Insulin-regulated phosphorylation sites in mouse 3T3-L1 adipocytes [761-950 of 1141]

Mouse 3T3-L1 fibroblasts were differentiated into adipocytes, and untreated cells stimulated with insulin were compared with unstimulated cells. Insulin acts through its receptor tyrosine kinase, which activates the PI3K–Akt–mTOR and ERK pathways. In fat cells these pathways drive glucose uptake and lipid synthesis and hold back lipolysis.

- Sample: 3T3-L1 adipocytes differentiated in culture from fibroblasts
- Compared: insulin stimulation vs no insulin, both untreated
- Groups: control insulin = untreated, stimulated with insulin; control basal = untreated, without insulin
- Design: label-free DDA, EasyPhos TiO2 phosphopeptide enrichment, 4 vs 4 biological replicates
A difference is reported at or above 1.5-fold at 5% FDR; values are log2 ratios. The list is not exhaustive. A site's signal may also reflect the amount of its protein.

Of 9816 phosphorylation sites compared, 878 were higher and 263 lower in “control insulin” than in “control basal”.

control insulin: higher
Ndrg1 S330 (Protein NDRG1) [Q62433]: +1.7, 4/4 agree; Sgta S307 (Small glutamine-rich tetratricopeptide repeat-containing protein alpha) [Q8BJU0]: +1.7, 4/4 agree; Gys1 S652 (Glycogen [starch] synthase, muscle) [Q9Z1E4]: +1.7, 2/2 agree; Tex2 S169 (Testis-expressed protein 2) [Q6ZPJ0]: +1.7, 4/4 agree; Exoc4 S32 (Exocyst complex component 4) [O35382]: +1.7, 4/4 agree; Larp1 S1032 (La-related protein 1) [Q6ZQ58]: +1.7, 4/4 agree; Gigyf1 S24 (GRB10-interacting GYF protein 1) [Q99MR1]: +1.7, 4/4 agree; Gigyf1 S28 (GRB10-interacting GYF protein 1) [Q99MR1]: +1.7, 4/4 agree; Ric1 S1036 (Guanine nucleotide exchange factor subunit RIC1) [Q69ZJ7]: +1.7, 3/3 agree; Reps1 S708 (RalBP1-associated Eps domain-containing protein 1) [O54916]: +1.7, 2/2 agree; Flnc S2234 (Filamin-C) [Q8VHX6]: +1.7, 4/4 agree; Cdc42bpa S750 (Serine/threonine-protein kinase MRCK alpha) [Q3UU96]: +1.7, 4/4 agree; Ttc14 S622 (Tetratricopeptide repeat protein 14) [Q9CSP9]: +1.7, 3/3 agree; Rgcc S97 (Regulator of cell cycle RGCC) [Q9DBX1]: +1.7, 4/4 agree; Parp4 S1683 (Protein mono-ADP-ribosyltransferase PARP4) [E9PYK3]: +1.7, 2/2 agree; Psma5 S16 (Proteasome subunit alpha type-5) [Q9Z2U1]: +1.6, 4/4 agree; Zfp36l2 S127 (mRNA decay activator protein ZFP36L2) [P23949]: +1.6, 4/4 agree; Brwd1 S697 (Bromodomain and WD repeat-containing protein 1) [Q921C3]: +1.6, 4/4 agree; Flna T1750 (Filamin-A) [Q8BTM8]: +1.6, 4/4 agree; Nrbf2 S112 (Nuclear receptor-binding factor 2) [Q8VCQ3]: +1.6, 3/3 agree; Map1a T1162 (Microtubule-associated protein 1A) [Q9QYR6]: +1.6, 4/4 agree; Pds5a S1300 (Sister chromatid cohesion protein PDS5 homolog A) [Q6A026]: +1.6, 4/4 agree; Golga4 S41 (Golgin subfamily A member 4) [Q91VW5]: +1.6, 3/3 agree; Plekhg3 S1291 (Pleckstrin homology domain-containing family G member 3) [Q4VAC9]: +1.6, 4/4 agree; Lpin1 S106 (Phosphatidate phosphatase LPIN1) [Q91ZP3]: +1.6, 4/4 agree; Map1a S1159 (Microtubule-associated protein 1A) [Q9QYR6]: +1.6, 3/3 agree; Adat1 S191 (tRNA-specific adenosine deaminase 1) [Q9JHI2]: +1.6, 4/4 agree; Dbnl S291 (Drebrin-like protein) [Q62418]: +1.6, 4/4 agree; Wiz S1029 (Protein Wiz) [O88286]: +1.6, 3/3 agree.
Znf318 S557 (Zinc finger protein 318) [Q99PP2]: +1.6, 4/4 agree; Larp4 S69 (La-related protein 4) [Q8BWW4]: +1.6, 2/2 agree; Zc3hc1 S409 (Zinc finger C3HC-type protein 1) [Q80YV2]: +1.6, 4/4 agree; Plcg1 S1221 (1-phosphatidylinositol 4,5-bisphosphate phosphodiesterase gamma-1) [Q62077]: +1.6, 2/2 agree; Tfeb S466 (Transcription factor EB) [Q9R210]: +1.6, 4/4 agree; Irs1 S3 (Insulin receptor substrate 1) [P35569]: +1.6, 4/4 agree; Slx9 S38 (Ribosome biogenesis protein SLX9 homolog) [P58468]: +1.6, 4/4 agree; Sh3pxd2a S546 (SH3 and PX domain-containing protein 2A) [O89032]: +1.6, 4/4 agree; Ptpn4 S403 (Tyrosine-protein phosphatase non-receptor type 4) [Q9WU22]: +1.6, 4/4 agree; Hspa12b S276 (Heat shock 70 kDa protein 12B) [Q9CZJ2]: +1.6, 4/4 agree; Tp53bp1 S368 (TP53-binding protein 1) [P70399]: +1.6, 4/4 agree; Eif3a S584 (Eukaryotic translation initiation factor 3 subunit A) [P23116]: +1.6, 4/4 agree; Wrnip1 S75 (ATPase WRNIP1) [Q91XU0]: +1.5, 4/4 agree; Dnm1l S616 (Dynamin-1-like protein) [Q8K1M6]: +1.5, 4/4 agree; Ppp6r2 S670 (Serine/threonine-protein phosphatase 6 regulatory subunit 2) [Q8R3Q2]: +1.5, 3/3 agree; Map2k2 S295 (Dual specificity mitogen-activated protein kinase kinase 2) [Q63932]: +1.5, 2/2 agree; Prrc2b S415 (Protein PRRC2B) [Q7TPM1]: +1.5, 2/2 agree; Rps6ka4 S343 (Ribosomal protein S6 kinase alpha-4) [Q9Z2B9]: +1.5, 3/3 agree; Gorasp1 S367 (Golgi reassembly-stacking protein 1) [Q91X51]: +1.5, 4/4 agree; Nop2 S59 (Probable 28S rRNA (cytosine-C(5))-methyltransferase) [Q922K7]: +1.5, 4/4 agree; Hmgxb4 S490 (High mobility group protein 2-like 1) [Q80Y32]: +1.5, 4/4 agree; Nhsl2 S499 (NHS-like protein 2) [B1AXH1]: +1.5, 4/4 agree; Dock5 S1832 (Dedicator of cytokinesis protein 5) [B2RY04]: +1.5, 4/4 agree; Ndrg2 S350 (Protein NDRG2) [Q9QYG0]: +1.5, 4/4 agree; Phldb1 S431 (Pleckstrin homology-like domain family B member 1) [Q6PDH0]: +1.5, 4/4 agree; Dlc1 S129 (Rho GTPase-activating protein 7) [Q9R0Z9]: +1.5, 4/4 agree; Ttyh2 S510 (Protein tweety homolog 2) [Q3TH73]: +1.5, 4/4 agree; Vps13d T1756 and/or S1760 (Vacuolar protein sorting 13D) [B1ART1]: +1.5, 4/4 agree; Dock1 T1767 (Dedicator of cytokinesis protein 1) [Q8BUR4]: +1.5, 4/4 agree.
Dnajc2 S49 (DnaJ homolog subfamily C member 2) [P54103]: +1.5, 4/4 agree; Rps6ka4 S347 (Ribosomal protein S6 kinase alpha-4) [Q9Z2B9]: +1.5, 3/3 agree; Akt2 S126 (RAC-beta serine/threonine-protein kinase) [Q60823]: +1.5, 4/4 agree; Psmf1 S189 (Proteasome inhibitor PI31 subunit) [Q8BHL8]: +1.5, 4/4 agree; Ncor1 S509 (Nuclear receptor corepressor 1) [Q60974]: +1.5, 4/4 agree; Prkag2 S135 (5'-AMP-activated protein kinase subunit gamma-2) [Q91WG5]: +1.5, 4/4 agree; Arhgef12 S1176 (Rho guanine nucleotide exchange factor 12) [Q8R4H2]: +1.5, 3/3 agree; Mtmr6 S557 (Phosphatidylinositol-3,5-bisphosphate 3-phosphatase MTMR6) [Q8VE11]: +1.5, 4/4 agree; Irs1 S1096 (Insulin receptor substrate 1) [P35569]: +1.5, 4/4 agree; Cic S2299 (Protein capicua homolog) [Q924A2]: +1.5, 4/4 agree; Eif4g1 S1196 (Eukaryotic translation initiation factor 4 gamma 1) [Q6NZJ6]: +1.5, 4/4 agree; Bcl9l T954 (B-cell CLL/lymphoma 9-like protein) [Q67FY2]: +1.5, 4/4 agree; Arhgef12 S637 (Rho guanine nucleotide exchange factor 12) [Q8R4H2]: +1.5, 3/3 agree; Srpk2 S490 (SRSF protein kinase 2) [O54781]: +1.5, 3/3 agree; Ranbp2 S1101 (E3 SUMO-protein ligase RanBP2) [Q9ERU9]: +1.5, 4/4 agree; Mtus1 S1208 (Microtubule-associated tumor suppressor 1 homolog) [Q5HZI1]: +1.5, 4/4 agree; Dcp1a S199 (mRNA-decapping enzyme 1A) [Q91YD3]: +1.5, 2/2 agree; Tcf12 S583 (Transcription factor 12) [Q61286]: +1.5, 4/4 agree; Zfp395 S247 (Zinc finger protein 395) [E9Q5N9]: +1.5, 4/4 agree; Yju2b S300 (Probable splicing factor YJU2B) [Q9D516]: +1.5, 3/3 agree; Wdr33 S1273 (pre-mRNA 3' end processing protein WDR33) [Q8K4P0]: +1.5, 4/4 agree; Thrap3 S238 (Thyroid hormone receptor-associated protein 3) [Q569Z6]: +1.5, 4/4 agree; Znf423 S1062 (Zinc finger protein 423) [Q80TS5]: +1.4, 3/3 agree; Rtn4 S109 (Reticulon-4) [Q99P72]: +1.4, 4/4 agree; Coro1b S413 (Coronin-1B) [Q9WUM3]: +1.4, 3/3 agree; Dlc1 S406 (Rho GTPase-activating protein 7) [Q9R0Z9]: +1.4, 2/2 agree; Mycbp2 S2943 (E3 ubiquitin-protein ligase MYCBP2) [Q7TPH6]: +1.4, 3/3 agree; Csnk1d T347 (Casein kinase I isoform delta) [Q9DC28]: +1.4, 3/3 agree; Rictor S1234 (Rapamycin-insensitive companion of mTOR) [Q6QI06]: +1.4, 4/4 agree.
Zfp395 S444 (Zinc finger protein 395) [E9Q5N9]: +1.4, 4/4 agree; Vgll4 S58 (Transcription cofactor vestigial-like protein 4) [Q80V24]: +1.4, 4/4 agree; Kank1 S325 (KN motif and ankyrin repeat domains 1) [E9Q238]: +1.4, 4/4 agree; Lyst S195 (Lysosomal-trafficking regulator) [P97412]: +1.4, 4/4 agree; Ric8a S501 (Chaperone Ric-8A) [Q3TIR3]: +1.4, 3/3 agree; Uvrag S549 (UV radiation resistance-associated protein) [Q8K245]: +1.4, 4/4 agree; Prkaa1 S356 (5'-AMP-activated protein kinase catalytic subunit alpha-1) [Q5EG47]: +1.4, 4/4 agree; Rbm33 S1032 (RNA-binding protein 33) [Q9CXK9]: +1.4, 3/3 agree; Phf2 S899 (Lysine-specific demethylase PHF2) [Q9WTU0]: +1.4, 4/4 agree; Upf3b S453 (UPF3 regulator of nonsense transcripts homolog B (yeast)) [Q3ULL6]: +1.4, 2/2 agree; Fbxo42 S365 (F-box only protein 42) [Q6PDJ6]: +1.4, 4/4 agree; Acbd5 S395 (Acyl-CoA-binding domain-containing protein 5) [Q5XG73]: +1.4, 4/4 agree; Cobll1 S521 (Cordon-bleu protein-like 1) [Q3UMF0]: +1.4, 3/3 agree; Ces4a S186 (Carboxylesterase 4A) [Q8R0W5]: +1.4, 3/3 agree; Tacc2 S510 (Transforming acidic coiled-coil-containing protein 2) [Q9JJG0]: +1.4, 4/4 agree; Tns3 S745 (Tensin-3) [Q5SSZ5]: +1.4, 4/4 agree; Atxn2l S453 (Ataxin-2-like protein) [Q7TQH0]: +1.4, 4/4 agree; Nr2c2 S219 (Nuclear receptor subfamily 2 group C member 2) [P49117]: +1.4, 4/4 agree; Mavs S179 (Mitochondrial antiviral-signaling protein) [Q8VCF0]: +1.4, 4/4 agree; Apbb2 S341 (Amyloid beta precursor protein binding family B member 2) [Q9DBR4]: +1.4, 3/3 agree; Ubr5 S1543 (E3 ubiquitin-protein ligase UBR5) [Q80TP3]: +1.4, 3/3 agree; Nelfe S51 (Negative elongation factor E) [P19426]: +1.4, 4/4 agree; Cast S324 (Calpastatin) [P51125]: +1.4, 4/4 agree; Nufip2 S626 (FMR1-interacting protein NUFIP2) [Q5F2E7]: +1.4, 4/4 agree; Psmc3 S12 (26S proteasome regulatory subunit 6A) [O88685]: +1.4, 4/4 agree; Tsc22d4 S24 (TSC22 domain family protein 4) [Q9EQN3]: +1.4, 4/4 agree; Stk3 T390 (Serine/threonine-protein kinase 3) [Q9JI10]: +1.3, 3/3 agree; Baiap2 S337 (BAR/IMD domain-containing adapter protein 2) [Q8BKX1]: +1.3, 4/4 agree; Akap9 S3694 (A-kinase anchor protein 9) [Q70FJ1]: +1.3, 4/4 agree.
Bcl9l S118 (B-cell CLL/lymphoma 9-like protein) [Q67FY2]: +1.3, 4/4 agree; Nfx1 S81 (Transcriptional repressor NF-X1) [B1AY10]: +1.3, 4/4 agree; Map1s S670 (Microtubule-associated protein 1S) [Q8C052]: +1.3, 4/4 agree; Epb41l1 S544 (Band 4.1-like protein 1) [Q9Z2H5]: +1.3, 4/4 agree; Unk S378 (RING finger protein unkempt homolog) [Q8BL48]: +1.3, 4/4 agree; Irs2 S590 (Insulin receptor substrate 2) [P81122]: +1.3, 3/3 agree; Golgb1 S623 (Golgin B1) [E9QAH1]: +1.3, 4/4 agree; Cebpa S21 (CCAAT/enhancer-binding protein alpha) [P53566]: +1.3, 4/4 agree; Add3 S423 (Gamma-adducin) [Q9QYB5]: +1.3, 4/4 agree; Usp5 S783 (Ubiquitin carboxyl-terminal hydrolase 5) [P56399]: +1.3, 4/4 agree; Dock7 S180 (Dedicator of cytokinesis protein 7) [Q8R1A4]: +1.3, 4/4 agree; Stat1 S727 (Signal transducer and activator of transcription) [P42225]: +1.3, 4/4 agree; Epb41l1 S721 (Band 4.1-like protein 1) [Q9Z2H5]: +1.3, 4/4 agree; Sun2 S12 (SUN domain-containing protein 2) [Q8BJS4]: +1.3, 4/4 agree; Arhgef40 S1472 (Rho guanine nucleotide exchange factor 40) [Q3UPH7]: +1.3, 4/4 agree; Zfyve16 S310 (Zinc finger FYVE domain-containing protein 16) [Q80U44]: +1.3, 4/4 agree; Rhbdf2 S359 (Inactive rhomboid protein 2) [Q80WQ6]: +1.3, 3/3 agree; Ralgapa2 S696 (Ral GTPase-activating protein subunit alpha-2) [A3KGS3]: +1.3, 3/3 agree; Stk3 S391 (Serine/threonine-protein kinase 3) [Q9JI10]: +1.3, 4/4 agree; Snx2 S117 (Sorting nexin-2) [Q9CWK8]: +1.3, 4/4 agree; Ranbp2 S2087 (E3 SUMO-protein ligase RanBP2) [Q9ERU9]: +1.3, 4/4 agree; Mavs S152 (Mitochondrial antiviral-signaling protein) [Q8VCF0]: +1.3, 4/4 agree; Vmn1r210 S153 (Vomeronasal type-1 receptor) [Q8R274]: +1.3, 4/4 agree; Smg7 S732 (Nonsense-mediated mRNA decay factor SMG7) [Q5RJH6]: +1.3, 3/3 agree; Gbf1 S314 (Golgi-specific brefeldin A-resistance guanine nucleotide exchange factor 1) [Q6DFZ1]: +1.3, 3/3 agree; Mideas S456 (Mitotic deacetylase associated SANT domain protein) [E9Q2I4]: +1.3, 4/4 agree; Nup35 T48 (Nucleoporin NUP35) [Q8R4R6]: +1.3, 4/4 agree; Tex264 S243 (Testis-expressed protein 264 homolog) [E9Q137]: +1.3, 4/4 agree; Cast S219 (Calpastatin) [P51125]: +1.3, 4/4 agree.
Pi4k2a S462 (Phosphatidylinositol 4-kinase type 2-alpha) [Q2TBE6]: +1.3, 4/4 agree; Edc3 S131 (Enhancer of mRNA-decapping protein 3) [Q8K2D3]: +1.3, 4/4 agree; Hivep1 S1030 (Zinc finger protein 40) [Q03172]: +1.3, 4/4 agree; Tns2 S835 (Tensin-2) [Q8CGB6]: +1.3, 4/4 agree; Irs2 S573 (Insulin receptor substrate 2) [P81122]: +1.3, 4/4 agree; Cry1 S588 (Cryptochrome-1) [P97784]: +1.3, 4/4 agree; Eif4b S409 (Eukaryotic translation initiation factor 4B) [Q8BGD9]: +1.3, 4/4 agree; Hdac6 S21 (Protein deacetylase HDAC6) [Q9Z2V5]: +1.3, 4/4 agree; Bltp3b S418 (Bridge-like lipid transfer protein family member 3B) [A2RSJ4]: +1.3, 4/4 agree; Zmynd8 S524 (Zinc finger, MYND-type containing 8) [A2A482]: +1.3, 4/4 agree; Znf318 S721 (Zinc finger protein 318) [Q99PP2]: +1.3, 3/3 agree; Rb1cc1 S652 (RB1-inducible coiled-coil protein 1) [Q9ESK9]: +1.3, 4/4 agree; Champ1 S532 (Chromosome alignment-maintaining phosphoprotein 1) [Q8K327]: +1.3, 4/4 agree; Arhgef1 S905 (Rho guanine nucleotide exchange factor 1) [Q61210]: +1.2, 4/4 agree; Dop1b S1167 (Protein DOP1B) [Q3UHQ6]: +1.2, 4/4 agree; Arhgap29 S1149 (Rho GTPase-activating protein 29) [Q8CGF1]: +1.2, 4/4 agree; Ccdc88a S1719 (Girdin) [Q5SNZ0]: +1.2, 2/2 agree; Rgcc S102 (Regulator of cell cycle RGCC) [Q9DBX1]: +1.2, 2/2 agree; Bcl9l S944 (B-cell CLL/lymphoma 9-like protein) [Q67FY2]: +1.2, 4/4 agree; Tbc1d4 S673 (TBC1 domain family member 4) [Q8BYJ6]: +1.2, 4/4 agree; Nfatc4 S311 (Nuclear factor of activated T-cells, cytoplasmic 4) [Q8K120]: +1.2, 4/4 agree; Ube2o S836 ((E3-independent) E2 ubiquitin-conjugating enzyme UBE2O) [Q6ZPJ3]: +1.2, 4/4 agree; Pdxdc1 T691 (Pyridoxal-dependent decarboxylase domain-containing protein 1) [Q99K01]: +1.2, 4/4 agree; Srsf11 S217 (Serine and arginine-rich splicing factor 11) [F6RDI8]: +1.2, 4/4 agree; Tfeb S331 (Transcription factor EB) [Q9R210]: +1.2, 3/3 agree; Anapc1 S688 (Anaphase-promoting complex subunit 1) [P53995]: +1.2, 3/3 agree; Fryl T1960 (FRY like transcription coactivator) [F8VQ05]: +1.2, 4/4 agree; Ints10 S231 (Integrator complex subunit 10) [Q8K2A7]: +1.2, 2/2 agree; Rreb1 S175 (Ras-responsive element-binding protein 1) [Q3UH06]: +1.2, 4/4 agree.
Sh3bp2 S414 (SH3 domain-binding protein 2) [Q06649]: +1.2, 3/3 agree; Frs2 S503 (Fibroblast growth factor receptor substrate 2) [Q8C180]: +1.2, 3/3 agree; Snx9 S175 (Sorting nexin-9) [Q91VH2]: +1.2, 4/4 agree; Ttyh2 S504 (Protein tweety homolog 2) [Q3TH73]: +1.2, 4/4 agree; Ahnak T4950 (AHNAK nucleoprotein) [E9Q616]: +1.2, 3/3 agree; Myo9a S2293 (Unconventional myosin-IXa) [Q8C170]: +1.2, 2/2 agree; Arhgap12 S584 (Rho GTPase-activating protein 12) [Q8C0D4]: +1.2, 4/4 agree; Dab2ip S702 (Disabled homolog 2-interacting protein) [Q3UHC7]: +1.2, 4/4 agree; Cd2ap S404 (CD2-associated protein) [Q9JLQ0]: +1.2, 4/4 agree; Zc3hc1 S394 (Zinc finger C3HC-type protein 1) [Q80YV2]: +1.2, 2/2 agree; Rexo1 S487 (RNA exonuclease 1 homolog) [Q7TT28]: +1.2, 2/2 agree; Mical3 S1154 ([F-actin]-monooxygenase MICAL3) [Q8CJ19]: +1.2, 2/2 agree; Nup188 S1719 (Nucleoporin NUP188) [Q6ZQH8]: +1.2, 4/4 agree; Pabir2 S25 (PABIR family member 2) [Q6NZE7]: +1.2, 2/2 agree; Baz1b S189 (Tyrosine-protein kinase BAZ1B) [Q9Z277]: +1.2, 3/3 agree; Ube3b S421 (Ubiquitin-protein ligase E3B) [Q9ES34]: +1.2, 4/4 agree.